**General transcription factor IIF subunit 1 (GTF2F1) in Homo sapiens (entries 1 to 280 of 840)**

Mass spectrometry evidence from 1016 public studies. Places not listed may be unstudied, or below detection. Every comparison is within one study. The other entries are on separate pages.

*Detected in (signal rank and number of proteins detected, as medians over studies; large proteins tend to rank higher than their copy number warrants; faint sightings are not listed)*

* colon cancer cells; #550 of 6100 (1 study)
* NCI-H929 cells; #800 of 8500 (1 study)
* MD55A3 cells; #810 of 7700 (1 study)
* HEK293 Flp-In cells; #850 of 8400 (1 study)
* iPSC-derived retinal pigment epithelium; #870 of 7600 (1 study)
* Flp-In 293 cells; #880 of 7700 (1 study)
* embryoid bodies; #870 of 7200 (1 study)
* telencephalic organoids; #790 of 5900 (1 study)
* EBC-1 cells; #740 of 5000 (2 studies, 540 to 950)
* A1847 cells; #770 of 4400 (1 study)
* JJN-3 cells; #1100 of 8400 (1 study)
* neurons; #950 of 5800 (1 study)
* double-positive cells; #950 of 5800 (1 study)
* GSC456 glioblastoma stem cells; #1100 of 7000 (1 study)
* spleen; #750 of 3200 (1 study)
* NALM-6 cells; #1200 of 8100 (1 study)
* mammary epithelial and breast cancer cell lines; #900 of 4300 (1 study)
* KBM-7 cells; #1200 of 7500 (1 study)
* SNU-423 cells; #1200 of 6600 (1 study)
* HaCaT cells (Homo sapiens with Human alphaherpesvirus 1); #1100 of 5800 (1 study)
* PSN1 cells; #1400 of 8900 (1 study)
* HLE-B3 cells; #1000 of 4600 (1 study)
* T-REx-293 cells; #1300 of 7100 (2 studies, 1000 to 1500)
* T-ALL cells; #1000 of 4800 (2 studies, 950 to 1200)
* MUTZ-3 cells; #1000 of 4200 (1 study)
* TEX cells; #1300 of 6800 (1 study)
* OVCAR-8 cells; #1200 of 6000 (3 studies, 1100 to 1200)
* tumor; #1300 of 6200 (1 study)
* HCT116 cells; #1200 of 5300 (33 studies, middle half 980 to 1300)
* chorionic villus; #420 of 680 (1 study)
* H1299 cells; #1400 of 7300 (3 studies, 1100 to 1700)
* TIG-3 cells; #1300 of 6700 (1 study)
* prostate cancer cells; #1300 of 7100 (3 studies, 360 to 3000)
* LS180 cells; #1700 of 11000 (1 study)
* soleus muscle; #1200 of 5800 (1 study)
* hematopoietic stem cells; #950 of 3500 (1 study)
* JeKo-1 cells; #1200 of 5500 (1 study)
* RD cells (Homo sapiens with Enterovirus A71); #830 of 2600 (1 study)
* RPMI-8226 cells; #1300 of 6200 (2 studies, 1100 to 1500)
* MOLT-4 cells; #1200 of 5600 (2 studies, 1100 to 1300)
* SK-N-SH cells (Homo sapiens with Severe acute respiratory syndrome coronavirus 2); #1100 of 4600 (1 study)
* neural progenitor cells; #1300 of 6500 (4 studies, 920 to 2000)
* SW620 cells; #1300 of 6500 (5 studies, 1100 to 2100)
* ventricular zone; #840 of 2600 (1 study)
* SK-MEL-147 cells; #1500 of 8000 (1 study)
* U937 cells; #1200 of 5400 (6 studies, 1000 to 2100)
* SUM159PT cells; #1300 of 5600 (6 studies, 810 to 1800)
* KYSE-270 cells; #1500 of 8300 (1 study)
* KM12L4a cells; #1300 of 5600 (1 study)
* trophectoderm-like cells; #1600 of 8600 (1 study)
* SK-MEL-239 cells; #1200 of 4700 (1 study)
* HL-60 cells; #1300 of 5400 (5 studies, 620 to 2100)
* SEM cells; #1600 of 8100 (1 study)
* OCI cells; #950 of 2900 (1 study)
* neural stem cells; #1600 of 8400 (2 studies, 1500 to 1700)
* AMO-1 cells; #1100 of 3900 (2 studies, 1000 to 1200)
* U1 cells (Homo sapiens with Human immunodeficiency virus 1); #1400 of 6400 (1 study)
* H460 cells; #1200 of 4800 (2 studies, 1100 to 1300)
* GP2d cells; #1400 of 6200 (1 study)
* HaCaT cells; #1300 of 4900 (6 studies, 960 to 1900)
* RC-K8 cells; #1600 of 7800 (1 study)
* Caki-1 cells; #1000 of 3400 (1 study)
* BT-549 cells; #1500 of 7000 (3 studies, 1400 to 2200)
* C-28/I2 cells; #1100 of 3800 (1 study)
* KMS-34 cells; #1200 of 4700 (1 study)
* MEG-01 cells; #1600 of 7300 (2 studies, 1500 to 1600)
* low-grade serous ovarian carcinoma cell lines; #1400 of 5500 (1 study)
* HFE cells; #750 of 1700 (1 study)
* KM12 cells; #1400 of 5500 (2 studies, 1200 to 1500)
* PC-3 and PC-3M cells; #940 of 2600 (1 study)
* induced pluripotent stem cells; #1600 of 7200 (19 studies, middle half 1300 to 2000)
* NBL-S cells; #1200 of 3900 (1 study)
* SQ20B cells; #1100 of 3200 (1 study)
* naive pluripotent stem cells; #1200 of 4300 (1 study)
* fibroblasts (Homo sapiens with Human betaherpesvirus 5); #1600 of 6900 (1 study)
* PANC-1 cells; #1500 of 6600 (5 studies, 1000 to 2200)
* BeWo b30 cells; #1200 of 4000 (1 study)
* SW480 cells; #1500 of 6700 (8 studies, middle half 1500 to 1700)
* ovarian clear cell carcinoma cells; #1500 of 6100 (1 study)
* cortical plate; #960 of 2600 (1 study)
* SK-OV-3 cells; #1100 of 3400 (6 studies, 220 to 2700)
* NT2 cells; #1500 of 6100 (2 studies, 1300 to 1700)
* Patu-T cells; #1000 of 2800 (1 study)
* 22Rv1 cells; #1400 of 5200 (7 studies, 1200 to 2400)
* A375 cells; #1500 of 6000 (13 studies, middle half 1200 to 1600)
* MRC-5 cells; #1300 of 4700 (2 studies, 1000 to 1600)
* AC16 cells (Homo sapiens with Severe acute respiratory syndrome coronavirus 2); #1300 of 4400 (1 study)
* SKOV3-IP1 cells; #1500 of 6300 (1 study)
* tonsil; #1400 of 5000 (1 study)
* 1321N1 cells; #2000 of 11000 (1 study)
* foreskin fibroblasts; #1600 of 7200 (1 study)
* SK-MEL-28 cells; #1600 of 7000 (2 studies, 1400 to 1800)
* lymphoma cell lines; #1900 of 9100 (1 study)
* A375R cells; #1500 of 5600 (1 study)
* RKO cells; #1400 of 5200 (9 studies, middle half 1100 to 1500)
* AC16 cells; #1600 of 6500 (2 studies, 1200 to 2000)
* pluripotent stem cells; #1500 of 5600 (1 study)
* HAP1 cells; #1600 of 7100 (11 studies, middle half 1300 to 2300)
* B-ALL cells; #840 of 1800 (1 study)
* CD8+ CAR-T cells; #1600 of 6400 (1 study)
* SNU-387 cells; #1600 of 6300 (2 studies, 1400 to 1800)
* Ewing sarcoma xenograft tumors (Homo sapiens with Mus musculus); #1500 of 5600 (1 study)
* NLF cells; #1200 of 3600 (1 study)
* choroid plexus organoids; #1600 of 6300 (1 study)
* SU.86.86 cells; #1800 of 7900 (1 study)
* QBI-293 cells; #1700 of 7000 (1 study)
* cancer cell lines; #1700 of 6900 (2 studies, 1500 to 1900)
* Ramos cells; #1400 of 4500 (5 studies, 900 to 1700)
* LUHMES cells; #1400 of 4700 (2 studies, 1000 to 1800)
* SCC61 cells; #1200 of 3300 (1 study)
* retinal pigment epithelium; #1700 of 7100 (1 study)
* PLB-985 cells; #1600 of 5900 (1 study)
* 1BR3-hTERT cells; #1800 of 7400 (1 study)
* HFFF-TERT fibroblasts (Homo sapiens with Human betaherpesvirus 5); #1700 of 7000 (2 studies, 1600 to 1900)
* HFFF-TERT fibroblasts; #1700 of 6900 (2 studies, 1400 to 2000)
* A549 cells (Homo sapiens with Simian adenovirus Y25 with Severe acute respiratory syndrome coronavirus 2); #1700 of 6400 (1 study)
* Jurkat cells; #1600 of 6200 (17 studies, middle half 1400 to 1800)
* pancreatic cancer cell lines; #1200 of 3500 (1 study)
* ABC-1 cells; #1200 of 3300 (1 study)
* MOLM-13 cells; #1500 of 4800 (4 studies, 920 to 2100)
* MNT-1 cells; #1600 of 5800 (2 studies, 1000 to 2200)
* kidney tubular epithelial cells; #2000 of 9200 (1 study)
* Hep3B2.1-7 cells; #1700 of 6600 (1 study)
* SaOS-2 cells; #1800 of 7000 (1 study)
* bladder cancer cell lines; #1500 of 4900 (1 study)
* HMC3 cells; #1900 of 8100 (2 studies, 1900 to 2000)
* MRC-5 cells (Homo sapiens with Simian adenovirus Y25 with Severe acute respiratory syndrome coronavirus 2); #1600 of 5900 (1 study)
* HCT-15 cells; #1600 of 5900 (2 studies, 780 to 2500)
* Flp-In T-REx 293 cells; #1900 of 8300 (1 study)
* HFFF-TERT fibroblasts (Homo sapiens with Vaccinia virus); #1800 of 6900 (2 studies, 1400 to 2100)
* BLM cells; #1900 of 7700 (1 study)
* CD34+ hematopoietic stem/progenitor cells; #1800 of 7000 (1 study)
* HEK293A cells; #1400 of 4400 (1 study)
* glioblastoma stem cells; #1300 of 3400 (1 study)
* MDA-MB-231 cells; #1500 of 4700 (34 studies, middle half 1200 to 2000)
* ES-2 cells; #1500 of 4800 (1 study)
* SH-SY5Y cells; #1900 of 7300 (14 studies, middle half 1700 to 2200)
* SUP-T1 cells; #1200 of 2700 (2 studies, 1000 to 1300)
* peripheral blood AML blasts; #1600 of 5500 (1 study)
* glioma stem cells; #1900 of 7000 (3 studies, 1500 to 2000)
* MDA-MB-435 cells; #1000 of 2000 (1 study)
* pericytes (Homo sapiens with Severe acute respiratory syndrome coronavirus 2); #1800 of 6500 (1 study)
* LN-18 cells; #1100 of 2300 (1 study)
* PeTa cells; #1300 of 3700 (1 study)
* breast; #1700 of 5900 (1 study)
* BT-20 cells; #2000 of 8100 (1 study)
* OPM-2 cells; #2000 of 8100 (1 study)
* stem cell-derived islets; #1500 of 4700 (1 study)
* H9 embryonic stem cells; #1500 of 4600 (1 study)
* thymus; #1300 of 3100 (1 study)
* A431 cells; #2000 of 7900 (3 studies, 1400 to 2300)
* peripheral blood leukocytes; #1400 of 4100 (1 study)
* SW1990 cells; #1900 of 7000 (1 study)
* diffuse intrinsic pontine glioma cells; #1200 of 2600 (1 study)
* pericytes (Homo sapiens with Human immunodeficiency virus 1 with Severe acute respiratory syndrome coronavirus 2); #1800 of 6500 (1 study)
* iPSC-derived neuronal cells; #2000 of 7600 (1 study)
* A-498 cells; #1700 of 5300 (2 studies, 1500 to 1800)
* HEL cells; #1700 of 5500 (1 study)
* acute myeloid leukemia cells; #1500 of 4300 (1 study)
* KCNR cells; #2200 of 8700 (1 study)
* PC-3 cells; #1900 of 6400 (9 studies, middle half 1500 to 2000)
* U-87 MG cells; #1700 of 5200 (4 studies, 1500 to 3500)
* OCI-AML2 cells; #1700 of 5200 (2 studies, 1300 to 2100)
* LM2 cells; #2000 of 7400 (1 study)
* pancreatic cancer cells; #1800 of 6300 (3 studies, 820 to 2800)
* giant cell tumor of bone cells; #2000 of 7000 (1 study)
* RPTEC/TERT1 cells; #1400 of 3300 (2 studies, 1200 to 1500)
* A2780 cells; #1800 of 6100 (4 studies, 670 to 2300)
* MDA-MB-436 cells; #950 of 1600 (1 study)
* imBMEP-A cells; #1400 of 3500 (1 study)
* HEL92.1.7 cells; #1800 of 5800 (1 study)
* K562 cells; #1800 of 6000 (22 studies, middle half 1400 to 2200)
* iPSC-derived neural cells; #2100 of 8300 (1 study)
* trophectoderm stem cells; #1300 of 3000 (1 study)
* testis; #1800 of 5700 (1 study)
* HT-29 cells; #2000 of 7100 (6 studies, 810 to 2600)
* HEK293T cells; #1800 of 5500 (41 studies, middle half 1500 to 2100)
* Huh7 cells; #2000 of 7400 (9 studies, middle half 1900 to 2800)
* NT2-D1 cells; #1700 of 4800 (1 study)
* MDA-MB-231-LM2 cells; #1800 of 5600 (1 study)
* mesenchymal stem cells; #2000 of 6900 (2 studies, 1600 to 2400)
* monocytes; #1500 of 3900 (1 study)
* HEK293 cells; #1900 of 6000 (46 studies, middle half 1500 to 2200)
* NUGC cells; #1100 of 2200 (1 study)
* Mast97 cells; #2200 of 8700 (1 study)
* LNCaP cells; #1900 of 6100 (6 studies, 1500 to 2000)
* MKN cells; #1100 of 2200 (1 study)
* cholangiocytes; #2100 of 7500 (1 study)
* neuroepithelial stem cells; #1400 of 3200 (1 study)
* NCI-H292 cells; #1900 of 6000 (1 study)
* A549 cells; #1900 of 6300 (25 studies, middle half 1400 to 2200)
* EA.hy926 cells; #2200 of 7900 (2 studies, 2100 to 2300)
* embryonic stem cells; #2100 of 7200 (5 studies, 1600 to 2500)
* MAST109 cells; #2300 of 8700 (1 study)
* DU145 cells; #1900 of 6200 (2 studies, 1800 to 2100)
* KARPAS-45 cells; #1400 of 3400 (1 study)
* renal proximal tubular epithelial cells (Homo sapiens with BK polyomavirus); #2100 of 7500 (1 study)
* LPS141 cells; #2000 of 6600 (1 study)
* osteosarcoma cells; #2100 of 7100 (1 study)
* BEAS-2B cells; #1600 of 4400 (2 studies, 640 to 2600)
* renal proximal tubular epithelial cells; #2200 of 7500 (1 study)
* LOUCY cells; #1500 of 3600 (1 study)
* PL-21 cells; #1900 of 5700 (1 study)
* DAOY cells; #1900 of 5900 (2 studies, 1400 to 2400)
* RERF-LC-KJ cells; #1400 of 3300 (1 study)
* A549 cells (Homo sapiens with Human adenovirus C serotype 5); #1900 of 5600 (1 study)
* differentiated neurons; #1400 of 3200 (1 study)
* OCI-AML5 cells; #1900 of 5900 (1 study)
* Calu-3 cells (Homo sapiens with Severe acute respiratory syndrome coronavirus 2); #2200 of 7400 (4 studies, 1900 to 3200)
* gastric cancer cell lines; #2200 of 7500 (1 study)
* ARPE-19 cells; #2000 of 6600 (2 studies, 1400 to 2700)
* Caco-2 cells (Homo sapiens with Severe acute respiratory syndrome coronavirus 2); #1800 of 5100 (4 studies, 1600 to 2700)
* JSQ-3 cells; #1400 of 3300 (1 study)
* HT-1080 cells; #1800 of 5000 (5 studies, 1500 to 2700)
* DLD-1 cells; #1600 of 3800 (9 studies, middle half 1400 to 2000)
* colorectal cancer organoids; #2000 of 6200 (3 studies, 2000 to 2400)
* WaGa cells (Homo sapiens with Merkel cell polyomavirus); #1600 of 4200 (1 study)
* KG-1a cells; #2000 of 6000 (1 study)
* SNU-C5 cells (Homo sapiens with Escherichia coli); #2400 of 9100 (1 study)
* SK-N-SH cells; #1500 of 3300 (1 study)
* U251 cells; #1900 of 5400 (3 studies, 1700 to 2500)
* SK-BR-3 cells; #1900 of 5600 (3 studies, 1300 to 2700)
* CCRF-CEM cells; #1500 of 3600 (1 study)
* KG-1 cells; #2000 of 6000 (1 study)
* iPSC-derived endothelial cells; #2100 of 6700 (1 study)
* HEK293T cells (Homo sapiens with Severe acute respiratory syndrome coronavirus 2); #1900 of 5200 (1 study)
* A549-ACE2 cells (Homo sapiens with Severe acute respiratory syndrome coronavirus 2); #1900 of 5700 (3 studies, 1300 to 2700)
* NB1 cells; #2400 of 8300 (2 studies, 2100 to 2600)
* LS174T cells; #1800 of 4700 (2 studies, 1600 to 1900)
* SK-N-BE(2)-C cells; #1800 of 4700 (1 study)
* LX-2 cells; #2200 of 7300 (2 studies, 2200 to 2300)
* SNU-C5 cells; #2300 of 8000 (1 study)
* OECM-1 cells; #2100 of 6700 (1 study)
* HPB-ALL cells; #1500 of 3200 (1 study)
* hTERT RPE-1 cells; #2200 of 7100 (3 studies, 2200 to 2300)
* ALL-SIL cells; #1500 of 3300 (1 study)
* lentoid bodies; #2400 of 8700 (1 study)
* MKL-1 cells (Homo sapiens with Merkel cell polyomavirus); #1600 of 3900 (1 study)
* SK-N-SH cells (Homo sapiens with West Nile virus); #1500 of 3200 (1 study)
* VL-17A cells; #2100 of 6100 (1 study)
* SW1463 cells; #2400 of 8600 (1 study)
* tumor pericytes; #2000 of 5600 (1 study)
* MOLT-16 cells; #1500 of 3400 (1 study)
* iPSC-derived neurons; #2200 of 6800 (6 studies, 1100 to 3800)
* keratinocytes; #1700 of 4100 (6 studies, 930 to 2600)
* PEER cells; #1500 of 3400 (1 study)
* breast cell lines; #1300 of 2300 (1 study)
* BJ-5ta cells; #2100 of 6400 (1 study)
* HepG2 cells; #2000 of 6000 (20 studies, middle half 1300 to 2300)
* MFM223 and MDA-MB-231 cells; #2200 of 6900 (1 study)
* COR-L24 cells; #2400 of 8500 (1 study)
* Huh7 cells (Homo sapiens with MERS coronavirus); #2200 of 6900 (1 study)
* ERα-CALUX cells; #1800 of 4700 (1 study)
* SK-N-SH cells (Homo sapiens with Japanese encephalitis virus); #1500 of 3200 (1 study)
* LP-1 cells; #2400 of 8100 (1 study)
* CD34+ bone marrow cells; #1700 of 4100 (1 study)
* UT-7 cells; #2000 of 5900 (1 study)
* WM239A cells; #2300 of 7200 (1 study)
* colon organoids; #2000 of 5400 (2 studies, 1800 to 2100)
* HUVEC-CS cells; #2100 of 5900 (1 study)
* bone marrow stromal stem cells; #1600 of 3700 (1 study)
* SK-MEL-2 cells; #2200 of 6600 (1 study)
* A549-ACE2 cells; #2000 of 5700 (3 studies, 1300 to 2600)
* OKF6/TERT1 cells; #1700 of 4100 (1 study)
* HFF-1 cells; #2300 of 7200 (2 studies, 2200 to 2300)
* dermal microvascular endothelial cells; #2200 of 6700 (2 studies, 2000 to 2400)
* P12-ICHIKAWA cells; #1600 of 3300 (1 study)
* A549 cells (Homo sapiens with Influenza A virus); #2300 of 7100 (4 studies, 2100 to 4100)
* triple-negative breast cancer cells; #1300 of 2300 (1 study)
* iPS cells; #1600 of 3400 (5 studies, 990 to 2400)
* DKFZ-BT40 cells; #2000 of 5600 (1 study)
* THP-1 macrophages (Homo sapiens with Vaccinia virus); #2300 of 7200 (1 study)
* PANC-1 and stellate cell co-culture; #1300 of 2200 (1 study)
* 293T cells (Homo sapiens with Severe acute respiratory syndrome coronavirus 2); #2400 of 7600 (1 study)
* ChiPS4 cells; #1700 of 3900 (1 study)
* melanoma tumor; #1400 of 2700 (1 study)
* B cells; #1900 of 4900 (2 studies, 1700 to 2100)
* IGROV1 cells; #2000 of 5200 (1 study)
* dental pulp stem cells; #1800 of 4400 (1 study)
* umbilical vein endothelial cells; #2000 of 5400 (5 studies, 1200 to 3500)